Rattus norvegicus Afmid – Kynurenine formamidase [M0RC77]

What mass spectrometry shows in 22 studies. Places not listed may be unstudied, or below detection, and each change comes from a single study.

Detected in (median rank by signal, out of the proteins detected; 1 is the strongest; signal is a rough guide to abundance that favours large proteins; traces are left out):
liver | rank 430 of 3500 (9 studies, middle half 390 to 520)
primary hepatocytes | rank 500 of 2200 (1 study)
kidney | rank 850 of 6200 (4 studies, 670 to 1100)
kidney tubules | rank 970 of 5900 (1 study)
urine | rank 760 of 1900 (1 study)
spinal cord | rank 1800 of 7100 (1 study)
glomerulus | rank 2100 of 6200 (1 study)
neurointermediate lobe of pituitary | rank 3800 of 7400 (2 studies, 3400 to 4200)
hippocampus | rank 5300 of 8000 (3 studies, 3400 to 5400)

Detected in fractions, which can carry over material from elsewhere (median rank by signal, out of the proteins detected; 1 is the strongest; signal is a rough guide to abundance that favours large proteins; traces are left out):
juxtamedullary renal cortex, depleted of abundant proteins | rank 310 of 1500 (1 study)
outer renal cortex, depleted of abundant proteins | rank 340 of 1500 (1 study)
liver, microsomes | rank 1500 of 5400 (1 study)

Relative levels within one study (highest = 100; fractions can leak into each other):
kidney 100, testis 8, lung 5

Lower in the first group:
iE-DAP (24 h) vs untreated [rat alveolar macrophage NR8383 cells]: 1.7x (n=4)

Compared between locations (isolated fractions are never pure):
kidney vs liver [Rattus norvegicus]: 1.8x lower (n=3)
tubules vs glomeruli, after ex vivo perifusion [Rattus norvegicus]: 4x higher (n=3)
lung vs kidney [Rattus norvegicus]: 20x lower (n=4)
testis vs kidney [Rattus norvegicus]: 12x lower (n=4)
testis vs liver [Rattus norvegicus]: 11x lower (n=3)